A0A287I3H8 Uncharacterized protein, Hordeum vulgare

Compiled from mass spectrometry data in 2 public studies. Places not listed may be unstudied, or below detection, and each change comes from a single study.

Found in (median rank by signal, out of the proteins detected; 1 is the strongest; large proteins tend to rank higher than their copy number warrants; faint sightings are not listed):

root	rank 840 of 1900 (1 study)
root tip	rank 1300 of 3900 (1 study)
shoot	rank 1100 of 1800 (1 study)